# ATP-binding cassette sub-family D member 2 (Abcd2), Mus musculus

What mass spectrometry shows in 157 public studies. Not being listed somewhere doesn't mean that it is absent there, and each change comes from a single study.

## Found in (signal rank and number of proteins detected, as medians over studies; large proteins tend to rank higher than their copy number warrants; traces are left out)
- gonadal white adipocytes — #540 of 7600 (1 study)
- gonadal adipose tissue — #490 of 6400 (1 study)
- subcutaneous white adipose tissue — #530 of 6100 (3 studies, 470 to 790)
- epididymal white adipose tissue — #520 of 4800 (5 studies, 370 to 1400)
- subcutaneous adipose tissue — #750 of 6200 (2 studies, 280 to 1200)
- adipose tissue — #940 of 6500 (1 study)
- visceral adipose tissue — #1000 of 6300 (2 studies, 380 to 1700)
- hepatoma cells — #1400 of 8600 (1 study)
- tendon — #1000 of 3600 (1 study)
- liver-recruited macrophages — #1300 of 4600 (1 study)
- alveolar macrophages — #1200 of 4000 (1 study)
- Hepa 1-6 cells — #2200 of 7800 (1 study)
- brown adipose tissue — #1700 of 4600 (9 studies, middle half 1500 to 2000)
- astrocytes — #2200 of 6200 (1 study)
- liver — #2100 of 5700 (46 studies, middle half 1200 to 3200)
- skeletal muscle — #1800 of 3800 (4 studies, 1300 to 2800)
- immortalized macrophages — #2100 of 4900 (1 study)
- diaphragm — #2500 of 6100 (1 study)
- gastrocnemius muscle — #2200 of 4700 (2 studies, 1400 to 3100)
- lung neutrophils — #2100 of 4200 (1 study)
- bone marrow neutrophils — #2100 of 4100 (2 studies)
- quadriceps muscle — #2200 of 4200 (2 studies, 1600 to 2700)
- tibialis anterior muscle — #1900 of 3000 (1 study)
- hepatocytes — #2900 of 7100 (2 studies, 1300 to 4600)
- striatum — #3200 of 8300 (2 studies, 2500 to 3900)
- mammary xenograft tumor (Homo sapiens with Mus musculus) — #3200 of 8100 (1 study)
- spinal cord macrophages — #3200 of 8400 (1 study)
- cerebral cortex — #3000 of 7100 (4 studies, 2900 to 3400)
- forebrain — #3100 of 7600 (1 study)
- cortex — #2900 of 6700 (1 study)
- muscle — #2100 of 3500 (1 study)
- hippocampus — #2900 of 6600 (9 studies, middle half 2600 to 3300)
- thalamus — #3400 of 8800 (1 study)
- BV-2 cells — #3300 of 8100 (1 study)
- blood myeloid cells — #3100 of 6000 (1 study)
- brain — #3300 of 6800 (16 studies, middle half 2900 to 3900)
- testis — #3800 of 7200 (1 study)
- ovary — #3900 of 7900 (1 study)
- cerebellum — #3600 of 6500 (4 studies, 3200 to 4100)
- sciatic nerve — #3800 of 7000 (3 studies, 3600 to 3800)
- bone marrow — #3900 of 7600 (2 studies, 3500 to 4400)
- bone marrow-derived macrophages — #4000 of 7800 (1 study)
- AML cells — #3400 of 5600 (1 study)
- immortalized bone marrow-derived macrophages — #3400 of 5400 (2 studies, 2700 to 4200)
- peritoneal macrophages — #4000 of 6800 (1 study)
- IMG microglial cells — #4500 of 8300 (1 study)
- kidney — #3900 of 6000 (3 studies, 2400 to 5100)
- lung — #4800 of 9100 (3 studies, 4700 to 6000)
- cortical neurons — #4200 of 7000 (2 studies, 3400 to 5000)
- splenic red pulp macrophages — #4100 of 6400 (1 study)
- hypothalamus — #4200 of 6700 (2 studies, 4100 to 4400)
- dorsal root ganglion — #4900 of 8800 (2 studies, 4100 to 5600)
- brain endothelial cells — #4500 of 7200 (1 study)
- forearm bone — #4200 of 6400 (1 study)
- microglia — #4600 of 7200 (4 studies, 2900 to 6000)
- cultured microglia — #4600 of 7000 (1 study)
- blood progenitor cells — #5400 of 8300 (1 study)

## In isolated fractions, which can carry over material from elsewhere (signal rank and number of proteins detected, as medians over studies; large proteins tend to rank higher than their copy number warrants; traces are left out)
- neocortex, polysomes — #390 of 2000 (1 study)
- brown adipose tissue, mitochondria — #600 of 4300 (1 study)
- adipocytes, extracellular vesicles — #520 of 1800 (1 study)
- cerebral cortex, synaptosomes — #1500 of 8100 (1 study)
- brain, membranes — #1000 of 3900 (1 study)
- gonadal white adipocytes, culture medium — #1400 of 6900 (1 study)
- liver, cytoplasm — #1600 of 6600 (1 study)
- gastrocnemius muscle, soluble fraction — #1300 of 4300 (1 study)
- hippocampus, synaptosomes — #1800 of 8100 (1 study)
- bone marrow, membranes — #2000 of 8500 (1 study)
- cerebral cortex, synaptoneurosomes — #2300 of 8600 (1 study)

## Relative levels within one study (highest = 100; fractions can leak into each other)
- BV-2 cells 100, cultured microglia 34, microglia 24
- brain 100, liver 73, kidney 55
- gonadal adipose tissue 100, subcutaneous white adipose tissue 88, bone marrow 7, brain 6, down to lung 5
- fractions of neural stem cells: nucleus 100, whole 77, cytosol 31

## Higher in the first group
- brain of C57BL/6J mice | 4 weeks vs 1 week of age | 1.5x (n=9)
- mitochondria isolated from immortalized mouse brown adipocytes differentiated in culture | Mtch2 siRNA knockdown vs control siRNA | 1.8x (n=4)
- brown adipose tissue of mice | Emc3 knockout vs floxed control | 2.2x (n=3)
- neutrophils differentiated from mouse Hoxb8 cells for 4 days vs mouse Hoxb8 cell-derived progenitors, before differentiation | day 4 neutrophils vs day 0 progenitors, control cells | 2.7x (n=3)
- immortalized adult-derived mouse microglial (IMG) cells | interleukin-4 (24 h) vs untreated, in wild type cells | 1.7x (n=3)
- immortalized adult-derived mouse microglial (IMG) cells | interleukin-4 (24 h) vs untreated, in Kdm5b knockout cells | 2x (n=3)
- mitochondria isolated from liver of adult C3H/HeJ mice | DEN-induced tumor vs saline-treated liver | 11x (n=8)
- mitochondria isolated from liver of adult C3H/HeJ mice | DEN-induced tumor vs nontumor tissue of DEN-treated mice | 22x (n=9)
- liver of C57BL/6N-background mice | Apc/Smad4 intestinal cancer cachexia vs wild-type littermates, males | 2.2x (n=2)
- liver of BALB/c nude mice | SEKI melanoma xenograft cachexia vs tumour-free controls, males | 1.4x (n=2)
- liver of mice | CDAHFD vs regular chow | 2x (n=6)
- liver of male C57BL/6 mice | CCl4 vs olive oil control | 3.6x (n=3)
- liver tissue of adult male C57BL/6N mice on a chow diet | IMT vs vehicle, both on a chow diet | 1.7x (n=3)
- liver tissue of adult male C57BL/6N mice on a high-fat diet vs liver tissue of adult male C57BL/6N mice on a chow diet | high-fat diet vs chow diet, both vehicle-treated | 3.3x (n=3)
- ultrapure mitochondria isolated from liver of adult male C57BL/6N mice on a chow diet | IMT vs vehicle, both on a chow diet | 2.4x (n=3)
- ultrapure mitochondria isolated from liver of adult male C57BL/6N mice on a high-fat diet vs ultrapure mitochondria isolated from liver of adult male C57BL/6N mice on a chow diet | high-fat diet vs chow diet, both vehicle-treated | 3.6x (n=3)
- liver of female Lal-/- (lysosomal acid lipase-deficient) mice | lanifibranor (30 mg/kg, 21 days) vs vehicle | 2.5x (n=4)
- liver of mice | high-fat diet vs low-fat diet | 2.1x (n=5)
- liver of mice | high-fat diet vs normal chow diet | 2.8x (n=8)
- CD11b-positive microglia isolated from cerebrum of mice | APP NL-G-F knock-in vs wild type, 12 months old | 2x (n=3)
- sciatic nerve of C57BL/6J mice | 14-week-old vs 4-week-old females | 2x (n=3)
- testis of six-week-old male C57 mice | NHWD870 (4 mg/kg, 3 weeks) vs untreated | 1.4x (n=3)

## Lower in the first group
- adipocyte-derived extracellular vesicles from epididymal white adipose tissue of male C57BL/6J mice, isolated by ultracentrifugation | obese vs lean mice, ultracentrifugation-isolated AdEVs | 1.8x (n=4)
- membrane fraction of bone marrow cells from INR leukemic mice co-cultured with bone marrow endothelial cells | Compound 27 Elovl1 inhibitor (7 days) vs vehicle | 1.9x (n=3)
- brown adipose tissue of adult mice | germline Ucp1 knockout vs wild type | 1.7x (n=8)
- epididymal visceral white adipose tissue of mice | 8 weeks high-fat diet vs 8 weeks regular chow | 9.6x (n=5)
- epididymal visceral white adipose tissue of mice | 4 weeks high-fat diet then 4 weeks chow vs 8 weeks regular chow | 9.6x (n=5)
- medium conditioned for 24 h by gonadal white adipose tissue adipocytes from high-fat-diet-fed mice | medium from Atg7 knockout adipocytes vs medium from wild type adipocytes, both on high-fat diet | 2.2x (n=4)
- immortalized adult-derived mouse microglial (IMG) cells | LPS (24 h) vs untreated, in wild type cells | 3.4x (n=3)
- immortalized adult-derived mouse microglial (IMG) cells | LPS (24 h) vs untreated, in Kdm5b knockout cells | 3.4x (n=3)
- immortalized mouse macrophages (wild type) | LPS (24 h) vs untreated | 5.4x (n=3)
- immortalized mouse macrophages with CRISPR MARCKS knockout | LPS (6 h) vs untreated, in MARCKS knockout cells | 2.4x (n=3)
- immortalized mouse macrophages with CRISPR MARCKS knockout | LPS (24 h) vs untreated, in MARCKS knockout cells | 5.2x (n=3)
- left ventricle of adult mice | high-fat diet and L-NAME vs standard chow diet | quantified only in LV chow (n=5)
- liver of male C57BL/6 mice | NPLC0393 vs no NPLC0393, both with CCl4 | 1.5x (n=3)
- liver of C57BL/6J mice | 4 weeks vs 1 week of age | 3.8x (n=10)
- livers of adult female mice after 24 h fasting | hepatocyte Tsc1 knockout with RagA GTP vs wild type | 1.9x (n=4)
- liver of mice | long-acting glucagon analogue vs vehicle, wild type on high-fat diet | 5.5x (n=4)
- liver of mice | treadmill exercise training vs sedentary, both on a high-fat diet | 1.5x (n=8)
- mouse MIN6 pancreatic beta-cells | Tmed6 knockdown vs control | 1.9x (n=4)
- polysome fraction from neocortex of CD-1 mice | E17 vs E15.5 | 2.3x (n=3)

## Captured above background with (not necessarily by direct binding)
- streptavidin pull-downs of biotinylated proteins from isolated cortical blood vessels of adult mice with astrocyte-specific AAV expression | astrocyte TurboID endfoot pull-down vs tdTomato control pull-down, both PBS-injected | quantified only in TurboID PBS (n=3)

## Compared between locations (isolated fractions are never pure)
- Mus musculus | kidney vs brain | 1.8x lower (n=2)
- Mus musculus | liver vs brain | 1.4x lower (n=2)
- Mus musculus nuclear extract | lung vs liver, ZT7 | 4.1x lower (n=3)
- mouse neural stem cells | nucleus vs cytosol | 2.9x higher (n=4)
- soleus muscle of mice, dissected into parts | tendon vs muscle-tendon junction | 11x higher (n=4)

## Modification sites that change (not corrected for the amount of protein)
- S58 phosphorylation (Q61285): mouse 3T3-L1 adipocytes differentiated in culture | TNF vs untreated, both insulin-stimulated | 2.4x lower (n=4)
- S58 phosphorylation (Q61285): mouse 3T3-L1 adipocytes differentiated in culture | TNF vs untreated, both unstimulated | 3.1x lower (n=4)